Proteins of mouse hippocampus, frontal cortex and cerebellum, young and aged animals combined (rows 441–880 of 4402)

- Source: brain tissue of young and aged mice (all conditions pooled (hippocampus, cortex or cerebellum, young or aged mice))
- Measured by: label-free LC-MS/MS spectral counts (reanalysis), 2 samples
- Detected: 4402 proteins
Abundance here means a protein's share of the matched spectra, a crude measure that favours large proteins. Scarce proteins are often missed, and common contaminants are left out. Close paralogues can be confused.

Symbol	Accession	Share (ppm)	Found in
Slk	O54988	490	2/2
Auh	Q9JLZ3	480	2/2
Myh14	Q6URW6	480	2/2
Tnc	Q80YX1	480	2/2
Gatd3	Q9D172	480	2/2
Marcks	P26645	480	2/2
Uggt1	Q6P5E4	480	2/2
Tagln3	Q9R1Q8	480	2/2
Ppp2r5d	Q7TNL5	480	2/2
Hip1r	Q9JKY5	480	2/2
Rplp0	P14869	480	2/2
Rps4x	P62702	480	2/2
Kif1a	P33173	480	2/2
Gtf2i	Q9ESZ8	480	2/2
Htt	P42859	480	2/2
Rpl4	Q9D8E6	470	2/2
Mark3	Q03141	470	2/2
Psip1	Q99JF8	470	2/2
Macroh2a2	Q8CCK0	470	2/2
Trim2	Q9ESN6	470	2/2
Iqgap2	Q3UQ44	470	2/2
Mapre3	Q6PER3	470	2/2
Dpp3	Q99KK7	470	2/2
Tmod2	Q9JKK7	470	2/2
Cdc42bpa	Q3UU96	470	2/2
Ppa1	Q9D819	470	2/2
Ide	Q9JHR7	470	2/2
Shank2	Q80Z38	470	2/2
Psmc1	P62192	470	2/2
Plxna4	Q80UG2	470	2/2
Plcb4	Q91UZ1	460	2/2
Adap1	E9PY16	460	2/2
Rabep1	O35551	460	2/2
Homer1	Q9Z2Y3	460	2/2
Vcpip1	Q8CDG3	460	2/2
Uchl1	Q9R0P9	460	2/2
Atp6v1d	P57746	460	2/2
Atic	Q9CWJ9	460	2/2
Ndrg2	Q9QYG0	460	2/2
Taldo1	Q93092	460	2/2
Dlg1	Q811D0	460	2/2
Ipo5	Q8BKC5	460	2/2
Slc12a5	Q91V14	460	2/2
Sacs	Q9JLC8	460	2/2
Csde1	Q91W50	460	2/2
Pcca	Q91ZA3	460	2/2
Dctn2	Q99KJ8	460	2/2
Glrx3	Q9CQM9	450	2/2
Thop1	Q8C1A5	450	2/2
Prdx2	Q61171	450	2/2
Eif4g2	Q62448	450	2/2
Agl	F8VPN4	450	2/2
Psmc5	P62196	450	2/2
Rab3c	P62823	450	2/2
Atp8a1	P70704	450	2/2
Dlg4	Q62108	450	2/2
Exoc4	O35382	450	2/2
Ptbp2	Q91Z31	450	2/2
Akr1a1	Q9JII6	450	2/2
Pak1	O88643	450	2/2
Asrgl1	Q8C0M9	450	2/2
Psmd2	Q8VDM4	450	2/2
Napa	Q9DB05	440	2/2
Unc13a	Q4KUS2	440	2/2
Dip2b	Q3UH60	440	2/2
Ehd1	Q9WVK4	440	2/2
Ak1	Q9R0Y5	440	2/2
Snx2	Q9CWK8	440	2/2
Cadps2	Q8BYR5	440	2/2
Snd1	Q78PY7	440	2/2
Farsb	Q9WUA2	440	2/2
Ahcy	P50247	440	2/2
Rab10	P61027	440	2/2
Afdn	Q9QZQ1	440	2/2
Pdxk	Q8K183	440	2/2
Arhgef7	Q9ES28	440	2/2
Cul1	Q9WTX6	440	2/2
Top2b	Q64511	440	2/2
Sbf1	Q6ZPE2	440	2/2
Cracdl	E9Q3M9	440	2/2
Aldh5a1	Q8BWF0	440	2/2
Gsr	P47791	440	2/2
Lrrc7	Q80TE7	440	2/2
Dlat	Q8BMF4	440	2/2
Dync1i1	O88485	440	2/2
Park7	Q99LX0	430	2/2
Cyc1	Q9D0M3	430	2/2
Acsf2	Q8VCW8	430	2/2
Phb1	P67778	430	2/2
Sars1	P26638	430	2/2
Afg3l2	Q8JZQ2	430	2/2
Usp7	Q6A4J8	430	2/2
Pak2	Q8CIN4	430	2/2
Ncald	Q91X97	430	2/2
Psmc2	P46471	430	2/2
Arfgef2	A2A5R2	430	2/2
Mtcl3	Q6NZL0	430	2/2
Kif2a	P28740	430	2/2
Fth1	P09528	430	2/2
Ncam2	O35136	430	2/2
Aco1	P28271	430	2/2
Abr	Q5SSL4	420	2/2
Nherf1	P70441	420	2/2
Slc25a11	Q9CR62	420	2/2
Clmn	Q8C5W0	420	2/2
Echs1	Q8BH95	420	2/2
Cnot1	Q6ZQ08	420	2/2
Rpl8	P62918	420	2/2
H1-2	P15864	420	2/2
L1cam	P11627	420	2/2
St13	Q99L47	420	2/2
Rab6b	P61294	420	2/2
Phb2	O35129	420	2/2
Rgs7	O54829	420	2/2
Dync1li1	Q8R1Q8	420	2/2
Arhgdia	Q99PT1	420	2/2
Vps50	Q8CI71	420	2/2
Brsk2	Q69Z98	420	2/2
Etfb	Q9DCW4	420	2/2
Gphn	Q8BUV3	420	2/2
Tnik	P83510	420	2/2
Asap1	Q9QWY8	410	2/2
Rrbp1	Q99PL5	410	2/2
Acot9	Q9R0X4	410	2/2
Pacs1	Q8K212	410	2/2
Aldh2	P47738	410	2/2
Septin3	Q9Z1S5	410	2/2
Vps35	Q9EQH3	410	2/2
Rab1a	P62821	410	2/2
Cndp2	Q9D1A2	410	2/2
Hdgf	P51859	410	2/2
Rps19	Q9CZX8	410	2/2
Dync1i2	O88487	410	2/2
Tpm3	P21107	410	2/2
Eef1g	Q9D8N0	410	2/2
Kpnb1	P70168	410	2/2
Psmc4	P54775	410	2/2
Sf3b3	Q921M3	410	2/2
Ipo7	Q9EPL8	410	2/2
Eftud2	O08810	410	2/2
Anks1b	Q8BIZ1	410	2/2
H3f4	A0A8I4SYN6	410	2/2
Gsn	P13020	410	2/2
Nudc	O35685	410	2/2
Ppid	Q9CR16	410	2/2
Mical3	Q8CJ19	410	2/2
Srgap2	Q91Z67	400	2/2
Ppfia2	Q8BSS9	400	2/2
Coro1a	O89053	400	2/2
Hpcal1	P62748	400	2/2
Sncb	Q91ZZ3	400	2/2
Aldh7a1	Q9DBF1	400	2/2
Hagh	Q99KB8	400	2/2
Eci1	P42125	400	2/2
Pc	Q05920	400	2/2
Dock4	P59764	400	2/2
Naa15	Q80UM3	400	2/2
Ddx3x	Q62167	400	2/2
Aldh1a1	P24549	400	2/2
Gps1	Q99LD4	400	2/2
Rac1	P63001	400	2/2
Pcbp1	P60335	400	2/2
Csnk2a1	Q60737	400	2/2
Sod2	P09671	400	2/2
Rapgef2	Q8CHG7	400	2/2
Eif3c	Q8R1B4	400	2/2
Arf1	P84078	400	2/2
Scn2a	B1AWN6	400	2/2
Pgm2l1	Q8CAA7	400	2/2
Ppme1	Q8BVQ5	400	2/2
Inpp5a	Q7TNC9	400	2/2
Dbn1	Q9QXS6	390	2/2
Acot7	Q91V12	390	2/2
Septin9	Q80UG5	390	2/2
Gak	Q99KY4	390	2/2
Gripap1	Q8VD04	390	2/2
Numa1	E9Q7G0	390	2/2
Slc8a1	P70414	390	2/2
Smc3	Q9CW03	390	2/2
Cox4i1	P19783	390	2/2
Pakap	O54931	390	2/2
Git1	Q68FF6	390	2/2
Map2k1	P31938	390	2/2
Ppa2	Q91VM9	390	2/2
Maoa	Q64133	390	2/2
Cntnap2	Q9CPW0	390	2/2
Acaca	Q5SWU9	390	2/2
Hnrnpm	Q9D0E1	390	2/2
Dhx15	O35286	390	2/2
Ndufa10	Q99LC3	390	2/2
Cops3	O88543	390	2/2
Epb41	P48193	390	2/2
Rps3	P62908	390	2/2
Glo1	Q9CPU0	390	2/2
Me1	P06801	390	2/2
Dynll2	Q9D0M5	390	2/2
Idh1	O88844	390	2/2
Gpm6a	P35802	390	2/2
Rhot1	Q8BG51	390	2/2
Fsd1	Q7TPM6	390	2/2
Cacna2d3	Q9Z1L5	390	2/2
FAM120A	Q6A0A9	390	2/2
Copb1	Q9JIF7	390	2/2
Gad2	P48320	380	2/2
Relch	Q148V7	380	2/2
Psmc3	O88685	380	2/2
Vps53	Q8CCB4	380	2/2
Cep170	Q6A065	380	2/2
Ptk2b	Q9QVP9	380	1/2
Grin2b	Q01097	380	1/2
Suclg1	Q9WUM5	380	2/2
Eps15	P42567	380	2/2
Psmd12	Q9D8W5	380	2/2
Hnrnpa1	P49312	380	2/2
Kars1	Q99MN1	380	2/2
Ndufc2	Q9CQ54	380	2/2
Bcas1	Q80YN3	380	2/2
Bzw1	Q9CQC6	380	2/2
Cyb5r3	Q9DCN2	380	2/2
Ncdn	Q9Z0E0	370	2/2
Thy1	P01831	370	2/2
Camsap2	Q8C1B1	370	2/2
Nampt	Q99KQ4	370	2/2
Cul2	Q9D4H8	370	2/2
Uba2	Q9Z1F9	370	2/2
Erc1	Q99MI1	370	2/2
Ywhab	Q9CQV8	370	2/2
Pip5k1c	O70161	370	2/2
Camkv	Q3UHL1	370	2/2
Prdx3	P20108	370	2/2
Chchd3	Q9CRB9	370	2/2
Dlst	Q9D2G2	370	2/2
Usp15	Q8R5H1	370	2/2
Cplx1	P63040	370	2/2
Smarcc2	Q6PDG5	370	2/2
Ndufb10	Q9DCS9	370	2/2
Atl1	Q8BH66	370	2/2
Sf3b2	Q3UJB0	370	2/2
Ppp3cb	P48453	370	2/2
Ap2s1	P62743	370	2/2
Copb2	O55029	370	2/2
Tcerg1	Q8CGF7	370	2/2
Rpl7	P14148	370	2/2
Gmps	Q3THK7	370	2/2
Snx5	Q9D8U8	360	2/2
Slc12a2	P55012	360	2/2
Rab3gap2	Q8BMG7	360	2/2
Eif3l	Q8QZY1	360	2/2
Rps9	Q6ZWN5	360	2/2
Ube2n	P61089	360	2/2
Mtor	Q9JLN9	360	2/2
Pdk3	Q922H2	360	2/2
H1-0	P10922	360	2/2
Sugt1	Q9CX34	360	2/2
Exoc7	O35250	360	2/2
Lars1	Q8BMJ2	360	2/2
Ptpa	P58389	360	2/2
Arf4	P61750	360	2/2
Eif3b	Q8JZQ9	360	2/2
Atad3a	Q925I1	360	2/2
Oga	Q9EQQ9	360	2/2
Fnbp1	Q80TY0	360	2/2
Acsbg1	Q99PU5	360	2/2
Wdr47	Q8CGF6	360	2/2
Exoc1	Q8R3S6	360	2/2
Tjp2	Q9Z0U1	360	2/2
Ppp1r12a	Q9DBR7	360	2/2
Pdk2	Q9JK42	360	2/2
Ephx1	Q9D379	360	2/2
Hnrnph1	O35737	360	2/2
Anxa5	P48036	360	2/2
Lasp1	Q61792	360	2/2
Anp32a	O35381	350	2/2
Scrn1	Q9CZC8	350	2/2
Glg1	Q61543	350	2/2
Dlg3	P70175	350	2/2
Serpinb1a	Q9D154	350	2/2
Wars1	P32921	350	2/2
Puf60	Q3UEB3	350	2/2
Vwa8	Q8CC88	350	2/2
Atp6v0d1	P51863	350	2/2
Bpnt1	Q9Z0S1	350	2/2
Hnrnpd	Q60668	350	2/2
Crym	O54983	350	2/2
Calu	O35887	350	2/2
Upf1	Q9EPU0	350	2/2
Prkar1a	Q9DBC7	350	2/2
Rabgap1	A2AWA9	350	2/2
Usp14	Q9JMA1	350	2/2
App	P12023	350	2/2
Pfkl	P12382	350	2/2
Atp2b4	Q6Q477	350	2/2
Shank3	Q4ACU6	350	2/2
Pitrm1	Q8K411	350	2/2
Utrn	E9Q6R7	350	2/2
Tjp1	P39447	350	2/2
Stxbp5	Q8K400	350	2/2
Camk4	P08414	350	2/2
Bclaf1	Q8K019	350	2/2
Top1	Q04750	350	2/2
Hectd4	E9Q2E4	340	2/2
Acadl	P51174	340	2/2
Ablim2	Q8BL65	340	2/2
Oat	P29758	340	2/2
Vat1l	Q80TB8	340	2/2
Otub1	Q7TQI3	340	2/2
Serpinb6	Q60854	340	2/2
Dnaja2	Q9QYJ0	340	2/2
Rpl23a	P62751	340	2/2
Dars1	Q922B2	340	2/2
Prkacb	P68181	340	2/2
Nomo1	Q6GQT9	340	2/2
Pitpnm1	O35954	340	2/2
Prepl	Q8C167	340	2/2
Mink1	Q9JM52	340	2/2
Ampd2	Q9DBT5	340	2/2
Daam1	Q8BPM0	340	2/2
Gspt2	Q149F3	340	2/2
Tuba4a	P68368	340	2/2
Pdhx	Q8BKZ9	340	2/2
Ehd3	Q9QXY6	340	2/2
Impdh2	P24547	340	2/2
Pdia6	Q922R8	340	2/2
Me3	Q8BMF3	340	2/2
Ctnna1	P26231	340	2/2
Flot2	Q60634	340	2/2
Arpc1a	Q9R0Q6	340	2/2
Ppp1cb	P62141	340	2/2
Hook3	Q8BUK6	340	2/2
Ppp1r9b	Q6R891	340	2/2
Uqcrb	Q9D855	330	2/2
Coro1c	Q9WUM4	330	2/2
Ablim1	Q8K4G5	330	2/2
Hmgb1	P63158	330	2/2
Akr1b1	P45376	330	2/2
Farsa	Q8C0C7	330	2/2
Ap1m1	P35585	330	2/2
Aldh3a2	P47740	330	2/2
Gdpd1	Q9CRY7	330	2/2
Trap1	Q9CQN1	330	2/2
Prmt1	Q9JIF0	330	2/2
Hras	Q61411	330	2/2
Psmd7	P26516	330	2/2
Suclg2	Q9Z2I8	330	2/2
Ppib	P24369	330	2/2
Ptpn11	P35235	330	2/2
Stk39	Q9Z1W9	330	2/2
Pkp4	Q68FH0	330	2/2
Tars1	Q9D0R2	330	2/2
Klc2	O88448	330	2/2
Gk	Q64516	330	2/2
Fermt2	Q8CIB5	330	2/2
Sv2a	Q9JIS5	330	2/2
Gnai1	B2RSH2	330	2/2
Ube2o	Q6ZPJ3	330	2/2
Timm44	O35857	330	2/2
Trappc8	A0A286YCX6	330	2/2
Bdh1	Q80XN0	330	2/2
Dlgap1	Q9D415	330	2/2
Capn2	O08529	320	2/2
Cox5b	P19536	320	2/2
Flnb	Q80X90	320	2/2
Samm50	Q8BGH2	320	2/2
Grin1	P35438	320	2/2
Hapln1	Q9QUP5	320	2/2
Crat	P47934	320	2/2
Rab5b	P61021	320	2/2
Lin7c	O88952	320	2/2
Ca2	P00920	320	2/2
Nmt1	O70310	320	2/2
Washc2	Q6PGL7	320	2/2
Pds5b	Q4VA53	320	2/2
Wfs1	P56695	320	2/2
Snx1	Q9WV80	320	2/2
Elavl1	P70372	320	2/2
Strn3	Q9ERG2	320	2/2
Hnrnpll	Q921F4	320	2/2
Rnmt	Q9D0L8	320	2/2
Ndufa4	Q62425	320	2/2
Erp44	Q9D1Q6	320	2/2
Ndufb7	Q9CR61	320	2/2
Ak2	Q9WTP6	320	2/2
Rab7a	P51150	320	2/2
Eif4a3	Q91VC3	320	2/2
Snx27	Q3UHD6	320	2/2
Mccc1	Q99MR8	320	2/2
Acaa2	Q8BWT1	320	2/2
Ndufv1	Q91YT0	320	2/2
Sipa1l1	Q8C0T5	320	2/2
Rpl13a	P19253	320	2/2
Twf2	Q9Z0P5	320	2/2
Psmd6	Q99JI4	320	2/2
Ran	P62827	320	2/2
Chl1	P70232	320	2/2
Bphl	Q8R164	320	2/2
Flot1	O08917	320	2/2
Gpr158	Q8C419	320	2/2
Ppp1r9a	H3BJD6	310	2/2
Cit	P49025	310	2/2
Cadm3	Q99N28	310	2/2
Cab39	Q06138	310	2/2
Rab2a	P53994	310	2/2
Strap	Q9Z1Z2	310	2/2
Mpp2	Q9WV34	310	2/2
Cacna2d1	O08532	310	2/2
Acadvl	P50544	310	2/2
Gpd1l	Q3ULJ0	310	2/2
Atp5me	Q06185	310	2/2
U2af2	P26369	310	2/2
Myl12b	Q3THE2	310	2/2
Sptbn4	Q8VIE5	310	2/2
Grb2	Q60631	310	2/2
Smarca5	Q91ZW3	310	2/2
Abhd6	Q8R2Y0	310	2/2
Myef2	Q8C854	310	2/2
Bag5	Q8CI32	310	2/2
Rasa3	Q60790	310	2/2
Smarca2	Q6DIC0	310	2/2
Igsf8	Q8R366	310	2/2
Gfm1	Q8K0D5	310	2/2
Ccdc47	Q9D024	310	2/2
Hnrnpc	Q9Z204	310	2/2
Uso1	Q9Z1Z0	310	2/2
Cmpk1	Q9DBP5	310	2/2
Cat	P24270	310	2/2
Tnr	Q8BYI9	310	2/2
Tnpo2	Q99LG2	310	2/2
Ezr	P26040	310	2/2
Hars1	Q61035	310	2/2
Rheb	Q921J2	300	2/2
Micu1	Q8VCX5	300	2/2
Elp1	Q7TT37	300	2/2
Hmox2	O70252	300	2/2
Arfgap1	Q9EPJ9	300	2/2
Pa2g4	P50580	300	2/2
Skp1	Q9WTX5	300	2/2
Ecpas	Q6PDI5	300	2/2
Snap47	Q8R570	300	2/2
Spag9	Q58A65	300	2/2
Vars1	Q9Z1Q9	300	2/2